# Atg7, Ubiquitin-like modifier-activating enzyme ATG7 in Mus musculus [Q9D906]

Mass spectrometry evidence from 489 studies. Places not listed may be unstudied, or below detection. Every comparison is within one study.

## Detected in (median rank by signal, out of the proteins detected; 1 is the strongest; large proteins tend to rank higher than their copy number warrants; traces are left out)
• immortalized macrophages; rank 200 of 4900 (1 study)
• blood myeloid cells; rank 420 of 6000 (1 study)
• N9 microglia; rank 620 of 6300 (1 study)
• bone marrow neutrophils; rank 580 of 4000 (3 studies, 520 to 680)
• lung neutrophils; rank 640 of 4000 (2 studies, 540 to 740)
• Hoxb8-derived neutrophils; rank 650 of 3900 (1 study)
• preosteoclasts; rank 810 of 5600 (1 study)
• immortalized bone marrow-derived macrophages; rank 780 of 4400 (3 studies, 600 to 2000)
• Hoxb8-derived macrophages; rank 820 of 4300 (1 study)
• alveolar macrophages; rank 800 of 4000 (1 study)
• B16 cells; rank 980 of 5600 (1 study)
• spinal cord macrophages; rank 1300 of 8400 (1 study)
• RAW264.7 cells; rank 1000 of 4900 (5 studies, 500 to 2300)
• hepatocytes; rank 1100 of 5400 (4 studies, 1000 to 3000)
• leukemia stem cells; rank 1200 of 6100 (2 studies, 250 to 2200)
• glomeruli; rank 1500 of 9700 (1 study)
• astrocytes; rank 1300 of 6800 (2 studies, 960 to 1600)
• IMG microglial cells; rank 1400 of 7700 (2 studies, 1200 to 1600)
• J774A.1 cells; rank 1200 of 5900 (1 study)
• podocytes; rank 1400 of 7400 (1 study)
• C2C12 cells; rank 1300 of 6100 (2 studies, 1200 to 1400)
• macrophages; rank 1300 of 5500 (2 studies, 1100 to 1400)
• cultured microglia; rank 1500 of 7000 (1 study)
• cortex; rank 1300 of 5400 (2 studies, 710 to 1900)
• bone marrow inflammatory monocytes; rank 1500 of 6700 (1 study)
• gonadal white adipocytes; rank 1600 of 7600 (1 study)
• bone marrow-derived macrophages; rank 1100 of 3600 (13 studies, middle half 980 to 1300)
• AML12 cells; rank 1200 of 4100 (3 studies, 1100 to 1700)
• peritoneal macrophages; rank 1500 of 6800 (1 study)
• gonadal adipose tissue; rank 1500 of 6400 (1 study)
• bone marrow monocytes; rank 1200 of 4100 (1 study)
• AML cells; rank 1400 of 5600 (1 study)
• BV-2 cells; rank 1500 of 6000 (5 studies, 1300 to 4100)
• synovial fluid; rank 860 of 2000 (1 study)
• bone marrow; rank 1700 of 7600 (2 studies, 1600 to 1800)
• peritoneal mast cells; rank 1400 of 4700 (1 study)
• reprogrammed hepatocytes; rank 1200 of 3800 (1 study)
• reticulocytes; rank 920 of 2000 (1 study)
• nucleus accumbens; rank 1500 of 5400 (1 study)
• bone marrow-derived dendritic cells; rank 1100 of 2900 (2 studies, 1000 to 1200)
• morula; rank 1400 of 4300 (2 studies, 1200 to 1500)
• bone marrow-derived dendritic cells (Mus musculus with Murine coronavirus); rank 1100 of 2600 (1 study)
• primary neurons; rank 2000 of 9200 (1 study)
• liver; rank 1500 of 5100 (75 studies, middle half 1300 to 1900)
• cerebral cortex; rank 1700 of 6500 (10 studies, middle half 1500 to 2100)
• embryo head; rank 1900 of 7400 (1 study)
• midbrain; rank 1600 of 5100 (1 study)
• blood basophils; rank 1300 of 3700 (1 study)
• mini-oocytes; rank 1700 of 6000 (1 study)
• pericytes; rank 1600 of 5000 (1 study)
• distal colon; rank 1700 of 6000 (1 study)
• Hepa 1-6 cells; rank 1800 of 6100 (2 studies, 1400 to 2100)
• ML-1 cells; rank 1900 of 7000 (1 study)
• lung fibroblasts; rank 1900 of 7100 (1 study)
• lens fiber cells; rank 1100 of 2300 (1 study)
• full-grown oocytes; rank 1500 of 4200 (1 study)
• liver sinusoidal endothelial cells; rank 1900 of 6500 (1 study)
• lung; rank 1800 of 5800 (17 studies, middle half 1400 to 2400)
• peritoneal exudate cells; rank 1600 of 4700 (1 study)
• thalamus; rank 2200 of 8800 (1 study)
• corpus callosum; rank 1700 of 5100 (2 studies)
• neuroblastoma tumor; rank 2200 of 8200 (2 studies, 2000 to 2300)
• B16-F10 cells; rank 2100 of 7400 (1 study)
• tendon; rank 1200 of 2300 (1 study)
• Th17 cells; rank 1900 of 6000 (1 study)
• cancer-associated fibroblasts; rank 1800 of 5500 (1 study)
• lineage-negative bone marrow cells; rank 1600 of 4000 (1 study)
• Th2 cells; rank 2100 of 7200 (2 studies, 1700 to 2400)
• γδT17 cells; rank 1900 of 6100 (1 study)
• epididymal white adipose tissue; rank 1800 of 5500 (4 studies, 1200 to 2000)
• BMA3.1A7 cells; rank 1800 of 5500 (1 study)
• subcutaneous adipose tissue; rank 2000 of 6200 (2 studies, 1700 to 2300)
• 8-cell embryo; rank 1600 of 3900 (2 studies, 1500 to 1600)
• visceral adipose tissue; rank 2000 of 6300 (2 studies, 1600 to 2500)
• hypothalamus; rank 2000 of 6200 (6 studies, 1500 to 2800)
• pancreas; rank 2200 of 7400 (2 studies, 2000 to 2400)
• 3T3-L1 adipocytes; rank 1400 of 3000 (1 study)
• proximal colon; rank 2000 of 5900 (1 study)
• hippocampal neurons; rank 2200 of 7300 (2 studies, 2100 to 2300)
• spleen; rank 2100 of 6600 (11 studies, middle half 1600 to 2300)
• ileum; rank 2000 of 6100 (1 study)
• dentate gyrus granule cell layer; rank 1600 of 3700 (1 study)
• neural retina; rank 2100 of 6200 (2 studies, 2000 to 2200)
• monocytic MDSCs; rank 1200 of 1900 (1 study)
• cortical neurons; rank 2000 of 5500 (6 studies, 1400 to 3800)
• brain; rank 2000 of 5600 (37 studies, middle half 1600 to 2300)
• forearm bone; rank 2100 of 6400 (1 study)
• RAW264.7 cells (Mus musculus with Streptococcus suis); rank 1400 of 2800 (1 study)
• testis; rank 2100 of 5900 (7 studies, 1400 to 3300)
• primary hepatocytes; rank 1900 of 4900 (2 studies, 1600 to 2200)
• B cells; rank 2200 of 6800 (2 studies, 970 to 3500)
• blood progenitor cells; rank 2500 of 8300 (1 study)
• muscle; rank 1600 of 3500 (1 study)
• calvaria; rank 1800 of 4600 (1 study)
• adipose tissue; rank 2200 of 6500 (1 study)
• paw skin; rank 2300 of 6900 (2 studies, 2200 to 2400)
• Hoxb8 progenitor cells; rank 1900 of 4800 (1 study)
• naive CD4+ T cells; rank 1800 of 4200 (2 studies, 1500 to 2100)
• subcutaneous white adipose tissue; rank 2200 of 6100 (3 studies, 1800 to 2500)
• liver endothelial cells; rank 1800 of 4100 (1 study)
• forebrain; rank 2400 of 7600 (1 study)
• quadriceps muscle; rank 1900 of 4700 (2 studies, 1300 to 2500)
• colon; rank 2200 of 6100 (6 studies, 1400 to 2600)
• Paneth cells (Mus musculus with Salmonella enterica); rank 1900 of 4600 (1 study)
• T-cell blasts; rank 1800 of 4100 (1 study)
• round spermatids; rank 2200 of 6100 (2 studies, 2000 to 2500)
• thoracic aorta; rank 2500 of 7900 (1 study)
• somites; rank 2500 of 7500 (1 study)
• pelvis; rank 2200 of 6100 (1 study)
• spermatocytes; rank 2400 of 7000 (1 study)
• sciatic nerve; rank 2300 of 6400 (5 studies, 1200 to 2600)
• NSC-34 cells; rank 2300 of 6300 (1 study)
• thymus; rank 2600 of 7800 (3 studies, 2400 to 3200)
• LLC cells; rank 2100 of 5500 (1 study)
• femur; rank 2300 of 6200 (1 study)
• cortical astrocytes; rank 2300 of 6500 (1 study)
• Paneth cells; rank 2000 of 4600 (1 study)
• colon (Mus musculus with Citrobacter rodentium); rank 2000 of 4700 (1 study)
• large intestine; rank 2500 of 7300 (1 study)
• intestinal crypts; rank 1900 of 4100 (1 study)
• alveolar type 2 cells; rank 1800 of 3700 (1 study)
• CD8+ T cells; rank 2400 of 6700 (11 studies, middle half 2100 to 3000)
• dentate gyrus; rank 2000 of 4700 (1 study)
• gastrocnemius muscle; rank 2000 of 4700 (2 studies, 1200 to 2800)
• small intestine epithelium; rank 2100 of 4900 (1 study)
• prefrontal cortex; rank 2200 of 5600 (4 studies, 1400 to 2800)
• posterior presomitic mesoderm; rank 2600 of 7400 (1 study)
• hippocampal CA pyramidal cell layer; rank 1800 of 3800 (1 study)
• cerebellum; rank 2400 of 6300 (6 studies, 1400 to 2600)
• NIH-3T3 cells; rank 2300 of 5800 (4 studies, 1600 to 3100)
• MH22a cells; rank 2400 of 6300 (1 study)
• activated B cells; rank 2700 of 7800 (2 studies, 2100 to 3200)
• bone marrow-derived macrophages (Mus musculus with Mycobacterium avium); rank 1400 of 2100 (1 study)
• soleus muscle; rank 2100 of 5000 (3 studies, 1600 to 2700)
• iKras PDAC cells; rank 2200 of 5100 (1 study)
• retina; rank 2100 of 4600 (8 studies, middle half 1100 to 2800)
• blastocyst; rank 2000 of 4400 (3 studies, 1400 to 2000)
• neocortex; rank 2200 of 5100 (1 study)
• striatum; rank 2300 of 5700 (7 studies, 1600 to 3300)
• primary myoblasts; rank 2400 of 6000 (1 study)
• hippocampus; rank 2100 of 4700 (32 studies, middle half 1700 to 2400)
• cortical neurons (Mus musculus with West Nile virus); rank 2200 of 4800 (1 study)
• peripheral nerve; rank 1700 of 2900 (1 study)
• anterior presomitic mesoderm; rank 2700 of 7500 (1 study)
• submandibular gland; rank 2000 of 3900 (1 study)
• MII oocytes; rank 2300 of 5200 (2 studies, 2300 to 2400)
• late 2-cell embryo; rank 2300 of 5200 (2 studies, 2300 to 2400)
• lung tumor; rank 2400 of 5500 (1 study)
• dorsal root ganglion; rank 2900 of 7900 (3 studies, 1700 to 3200)
• T cells; rank 2700 of 6800 (2 studies, 2100 to 3200)
• spleen T cells; rank 1900 of 3300 (1 study)
• late 1-cell embryo; rank 2400 of 5200 (2 studies)
• spinal cord; rank 1900 of 3500 (3 studies, 1900 to 2300)
• spinal cord stem cell cultures; rank 2300 of 4900 (1 study)
• activated CD4+ T cells; rank 2200 of 4600 (2 studies, 2200 to 2300)
• lymph node T cells; rank 2800 of 7000 (1 study)
• natural killer cells; rank 2300 of 4600 (1 study)
• MutuDC cells; rank 2700 of 6400 (1 study)
• cytotoxic T cells; rank 2700 of 6600 (5 studies, 2500 to 3500)
• microglia; rank 2400 of 5200 (9 studies, middle half 2000 to 3100)
• aorta; rank 2300 of 4600 (2 studies, 2000 to 2600)
• sublingual gland; rank 2100 of 3900 (1 study)
• hepatoma cells; rank 3100 of 8600 (1 study)
• embryonic fibroblasts; rank 2800 of 6700 (13 studies, middle half 1800 to 3900)
• spermatogonia; rank 2900 of 7300 (1 study)
• nucleus pulposus; rank 2200 of 4300 (1 study)
• colon epithelial cells; rank 2800 of 6800 (3 studies, 2200 to 3000)
• saliva; rank 1800 of 2700 (1 study)
• LM3 cells; rank 2600 of 5800 (1 study)
• skin fibroblasts; rank 2600 of 5400 (1 study)
• brain endothelial cells; rank 3000 of 7200 (1 study)
• brown adipose tissue; rank 2400 of 4700 (7 studies, 870 to 4100)
• activated splenocytes; rank 2600 of 5000 (1 study)
• stomach; rank 3200 of 7700 (3 studies, 2300 to 3300)
• fibroblasts; rank 3200 of 7900 (1 study)
• preCFU-E bone marrow progenitors; rank 2400 of 4400 (1 study)
• splenic red pulp macrophages; rank 2900 of 6400 (1 study)
• muscle stem cells; rank 3000 of 6900 (1 study)
• bEnd.3 cells; rank 2700 of 5300 (2 studies, 2500 to 2900)
• heart; rank 2600 of 4800 (6 studies, 1900 to 4400)
• skeletal muscle; rank 3300 of 7500 (2 studies, 2300 to 4200)
• Ba/F3 cells; rank 2800 of 5300 (2 studies, 2700 to 2800)
• pancreatic islets; rank 3200 of 7200 (4 studies, 1800 to 3800)
• cultured hippocampal neurons; rank 2600 of 4400 (1 study)
• mIMCD3 cells; rank 2800 of 5400 (1 study)
• hematopoietic progenitor cells; rank 3100 of 6600 (1 study)
• small intestine; rank 3200 of 6900 (1 study)
• gastric epithelial cells; rank 2600 of 4400 (1 study)
• preMegE bone marrow progenitors; rank 2500 of 4200 (1 study)
• sperm; rank 2600 of 4600 (2 studies, 2500 to 2700)
• CD4+ T cells; rank 3300 of 7100 (7 studies, 2400 to 4000)
• cecum; rank 2600 of 4200 (1 study)
• heart left ventricle; rank 2800 of 5000 (3 studies, 2500 to 3000)
• mast cells; rank 3300 of 6600 (1 study)
• retinal progenitor cells; rank 2900 of 4700 (1 study)
• spleen B cells; rank 3200 of 5900 (2 studies, 3000 to 3400)
• embryonic stem cells; rank 3600 of 7200 (7 studies, 1400 to 5000)
• pancreatic cancer organoids; rank 3000 of 5100 (1 study)
• pancreatic epithelial cells; rank 3200 of 5400 (1 study)
• kidney; rank 3400 of 6000 (13 studies, middle half 3000 to 3600)
• intestine; rank 3900 of 8000 (1 study)
• naive CD8+ T cells; rank 3000 of 4700 (2 studies)
• embryo; rank 3200 of 5400 (2 studies, 2700 to 3700)
• glomerulus; rank 3400 of 6200 (2 studies, 2800 to 4100)
• MIN6 cells; rank 4000 of 8300 (1 study)
• lung adenocarcinoma cells; rank 3300 of 5500 (1 study)
• kidney glomerulus; rank 4200 of 8800 (1 study)
• liver-recruited macrophages; rank 3100 of 4600 (1 study)
• tenocytes; rank 3600 of 6200 (1 study)
• ovary; rank 3800 of 6900 (2 studies, 3100 to 4600)
• E0771 cells; rank 3700 of 6000 (1 study)
• head; rank 3600 of 5800 (1 study)
• spinal cord neural stem cells; rank 3500 of 5400 (1 study)
• right atrium; rank 3600 of 5500 (2 studies, 3500 to 3600)
• cardiac outflow tract; rank 3800 of 6200 (1 study)
• calvarial osteoblasts; rank 3400 of 4800 (1 study)
• right ventricle; rank 3500 of 5100 (1 study)
• colon epithelium (Mus musculus with Citrobacter rodentium); rank 4100 of 6300 (1 study)
• pancreatic cancer cells; rank 4300 of 7100 (1 study)
• intestinal epithelial cells; rank 4400 of 7300 (1 study)
• pluripotent stem cells; rank 4600 of 7000 (1 study)

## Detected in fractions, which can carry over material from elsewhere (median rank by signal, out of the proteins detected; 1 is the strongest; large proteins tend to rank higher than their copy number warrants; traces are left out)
• bone marrow neutrophils, neutrophil extracellular traps; rank 400 of 4600 (1 study)
• brain endothelial cells, extracellular vesicles; rank 420 of 4900 (1 study)
• bone marrow neutrophils, neutrophil extracellular traps (Mus musculus with SFTS virus); rank 550 of 4200 (1 study)
• MH-S cells, extracellular vesicles; rank 690 of 4300 (1 study)
• gonadal white adipocytes, culture medium; rank 1000 of 6900 (1 study)
• bone marrow, cytoplasm; rank 1100 of 7300 (1 study)
• cerebral cortex, synaptoneurosomes; rank 1300 of 8600 (1 study)
• liver, cytoplasm; rank 1300 of 6600 (1 study)
• liver, post-nuclear supernatant; rank 1100 of 3800 (1 study)
• hippocampus, cytosol; rank 1700 of 7800 (1 study)
• C2C12 cells, cytoplasm; rank 1600 of 6900 (1 study)
• cerebral cortex, synaptosomes; rank 1900 of 8100 (1 study)
• cerebral cortex, cytosol; rank 2000 of 8200 (1 study)
• hippocampus, synaptosomes; rank 2300 of 8100 (1 study)

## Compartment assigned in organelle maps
• cytoplasm; liver

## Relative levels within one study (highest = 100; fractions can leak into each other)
• liver 100, brain 88, kidney 45
• blastocyst 100, morula 87, 8-cell embryo 80, 4-cell embryo 52, down to late 1-cell embryo 46
• cultured microglia 100, BV-2 cells 92, microglia 13
• liver 100, brain 64, kidney 41
• gonadal adipose tissue 100, lung 99, brain 83, liver 79, down to kidney 22
• fractions of neural stem cells: cytosol 100, whole 54, nucleus 12

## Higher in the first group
• Lactobacillus reuteri lysate vs untreated, day 8 of differentiation, in 3T3-L1 adipocytes differentiated in culture: 1.8× (n=4)
• 8-cell embryo vs 4-cell embryo, in mouse oocytes and preimplantation embryos: 1.5× (n=3)
• blastocyst vs full-grown oocyte, in blastocysts from C57BL/6J female x PWK/PhJ male mice, cultured in vitro from 8-cell embryos vs full-grown oocytes of C57BL/6J female mice: 5.5× (n=2)
• Emc3 knockout vs floxed control, in brown adipose tissue of mice: 1.7× (n=3)
• day 3 vs day 0 of reprogramming, wild-type, in mouse embryonic fibroblasts and early iPSC colonies during reprogramming with Yamanaka factors: 1.9× (n=3)
• day 3 vs day 0 of reprogramming, CYLD-deficient, in mouse embryonic fibroblasts and early iPSC colonies during reprogramming with Yamanaka factors: 1.6× (n=3)
• medium from Atg7 knockout adipocytes vs medium from wild type adipocytes, both on high-fat diet, in medium conditioned for 24 h by gonadal white adipose tissue adipocytes from high-fat-diet-fed mice: 1.5× (n=4)
• Rbm20 P635L knock-in vs wild type, in NP-40 soluble fraction of left ventricles of 14-17 week old mice: 1.4× (n=6)
• Rbm20 R636Q knock-in vs wild type, in NP-40 soluble fraction of left ventricles of 14-17 week old mice: 1.3× (n=6)
• day 4 neutrophils vs day 0 progenitors, control cells, in neutrophils differentiated from mouse Hoxb8 cells for 4 days vs mouse Hoxb8 cell-derived progenitors, before differentiation: 4.6× (n=3)
• ethanol vs untreated, in wild-type cells, in mouse kidney medullary (KM) cells: 2.7× (n=3)
• 4 weeks vs 1 week of age, in liver of C57BL/6J mice: 1.7× (n=10)
• APP NL-G-F knock-in vs wild type, 12 months old, in CD11b-positive microglia isolated from cerebrum of mice: 1.5× (n=3)
• postnatal day 15 vs day 10, in oocytes isolated from mouse ovaries: 1.5× (n=6)

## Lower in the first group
• anti-CD40 + IL-4 (40 h) vs naive, in B cells purified from lymph nodes of adult C57BL/6 mice: 1.6× (n=3)
• wild-type C. rodentium-attached cells (6 dpi) vs uninfected, in EpCAM+ colonic epithelial cells sorted from distal colon of C57BL/6 mice: 1.8× (n=3)
• CRM12 C. rodentium-attached cells (6 dpi) vs uninfected, in EpCAM+ colonic epithelial cells sorted from distal colon of C57BL/6 mice: 1.9× (n=3)
• Lonp1 siRNA knockdown (48 h) vs non-targeting siRNA, in immortalized mouse embryonic fibroblasts: 1.5× (n=3)
• 48 h vs 0 h, in mouse embryonic stem cell-derived gastruloids: quantified only in 0 h (n=3)
• LPS (6 h) vs untreated, in immortalized mouse macrophages (wild type): 2.6× (n=3)
• LPS (24 h) vs untreated, in immortalized mouse macrophages (wild type): 2.1× (n=3)
• LPS (6 h) vs untreated, in MARCKS knockout cells, in immortalized mouse macrophages with CRISPR MARCKS knockout: 2× (n=3)
• LPS (24 h) vs untreated, in MARCKS knockout cells, in immortalized mouse macrophages with CRISPR MARCKS knockout: 1.6× (n=3)
• wild-type Citrobacter rodentium infection vs uninfected, in intestinal epithelial cells isolated from the colon of mice: 1.5× (n=2)
• CCl4 vs olive oil control, in liver of male C57BL/6 mice: 1.4× (n=3)
• hepatocyte-specific Atg7 knockout vs control, in cytoplasmic fraction of livers from 3-month-old C57BL/6 mice: 5.7×
• hepatocyte Atg7 knockout with p62 S351A vs control, in cytoplasmic fraction of livers from 3-month-old C57BL/6 mice: 6×
• hepatocyte Atg7 knockout with p62 T352A vs control, in cytoplasmic fraction of livers from 3-month-old C57BL/6 mice: 4.5×
• long-acting glucagon analogue vs vehicle, wild type on high-fat diet, in liver of mice: 1.8× (n=4)
• lean-mouse adipocyte EVs (SEC) vs vehicle, in SILAC heavy-labelled mouse MIN6 insulinoma cells: 1.9× (n=4)
• lean-mouse adipocyte EVs (ultracentrifugation) vs vehicle, in SILAC heavy-labelled mouse MIN6 insulinoma cells: 1.7× (n=4)
• smooth muscle-specific LRP1 knockout vs wild type, in superior mesenteric artery of 14-week-old mice: quantified only in wild type (n=4)

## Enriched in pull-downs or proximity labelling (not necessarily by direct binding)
• ATG7(1) pull-down vs empty vector pull-down, in anti-FLAG pull-downs from Atg7 knockout mouse embryonic fibroblasts: 660× (n=3)
• ATG7(2) pull-down vs empty vector pull-down, in anti-FLAG pull-downs from Atg7 knockout mouse embryonic fibroblasts: 240× (n=3)
• HRP-coated E. coli phagosome labeling vs unlabeled E. coli control, in phagosome lumen proximity-labeling pull-downs from immortalized mouse bone marrow-derived macrophages: 2.3× (n=3)
• hydroxylamine-treated vs no-hydroxylamine control, untreated cells, in acyl-biotin exchange pull-downs from immortalized mouse bone marrow-derived macrophages: 3.4× (n=3)
• hydroxylamine-treated vs no-hydroxylamine control, LPS-stimulated cells, in acyl-biotin exchange pull-downs from immortalized mouse bone marrow-derived macrophages: 4.3× (n=3)
• Anxa1-Cre APEX2 pull-down vs Cre-negative control, Lrrk2 G2019S vehicle, in streptavidin pull-downs of APEX2-biotinylated proteins from the striatum of adult mice with Anxa1-Cre-targeted dopamine axons: quantified only in G2019S vehicle (n=3)

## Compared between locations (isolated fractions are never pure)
• MoVes vs large EVs, in extracellular vesicles from mouse 4T1 breast cancer cells: 5.8× lower (n=3)
• isolated brain endothelial cells vs full brain tissue, in Mus musculus: 3.7× lower (n=4)
• kidney vs brain, in Mus musculus: 2× lower (n=2)
• kidney vs brain, in Mus musculus: 1.6× lower (n=2)
• kidney vs liver, ZT4, in Mus musculus nuclear extract: 2.9× lower (n=3)
• kidney vs liver, ZT7, in Mus musculus nuclear extract: 3× lower (n=3)
• liver vs brain, in Mus musculus: 1.5× higher (n=2)
• nucleus vs whole cell input, in mouse neural stem cells: 4.4× lower (n=4)
• nucleus vs cytosol, in mouse neural stem cells: 8× lower (n=4)
• TIS vs parental cell lysate, in Mus musculus T-cell blasts: 5.9× lower (n=3)
• exosomes vs parental cell lysate, in Mus musculus T-cell blasts: 5.7× lower (n=3)
• TIS vs parental cell lysate, in Mus musculus T-cell blasts: 8.9× lower (n=3)